Rattus norvegicus Endosomal transmembrane epsin interactor 2 (Entrep2) [A0ABK0LRU4]

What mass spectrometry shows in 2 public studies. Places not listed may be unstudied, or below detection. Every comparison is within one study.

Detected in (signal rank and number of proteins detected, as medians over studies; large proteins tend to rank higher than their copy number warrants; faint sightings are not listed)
- PC12 cells  rank 1800 of 3900 (1 study)
- INS-1E cells  rank 4700 of 10000 (1 study)

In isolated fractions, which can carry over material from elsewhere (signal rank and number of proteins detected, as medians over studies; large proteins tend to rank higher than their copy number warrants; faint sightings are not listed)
- INS-1E cells, nucleus  rank 1700 of 9300 (1 study)

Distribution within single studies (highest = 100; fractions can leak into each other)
- fractions of INS-1E cells: nucleus 100, membranes 32, whole 17, cytoplasm 8

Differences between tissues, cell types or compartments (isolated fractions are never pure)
- cytoplasm vs total lysate [Rattus norvegicus INS-1E cells]: 3.2× lower (n=3)
- nucleus vs total lysate [Rattus norvegicus INS-1E cells]: 5.7× higher (n=3)